## Metabolites identified in chicken or turkey broth by LC-MS/MS

Poultry broth, bouillon or consommé was extracted with ethanol and analysed by reverse-phase liquid chromatography with positive-mode tandem mass spectrometry in a broad food survey. Prepared broths usually contain vegetables, herbs and spices as well as meat, and compounds were named by spectral library matching, which annotates only a subset of what is present.

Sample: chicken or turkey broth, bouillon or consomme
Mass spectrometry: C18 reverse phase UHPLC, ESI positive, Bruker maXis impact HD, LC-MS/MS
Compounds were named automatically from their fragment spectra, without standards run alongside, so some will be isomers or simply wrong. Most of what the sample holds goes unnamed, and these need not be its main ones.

Bisdemethoxycurcumin
Demethoxycurcumin
Feruloyltyramine
Glutamyl-S-allylcysteine
N-Feruloyl-3-methoxytyramine
Nicotinamide
Phenylalanine
Piperine
Tryptophan

Most annotated compounds are of plant origin and likely come from seasoning: the curcuminoids demethoxycurcumin and bisdemethoxycurcumin are turmeric pigments, piperine is the pungent alkaloid of black pepper, and glutamyl-S-allylcysteine is a sulfur compound typical of garlic. Feruloyltyramine and its methoxylated analogue are hydroxycinnamic acid amides found in many plants.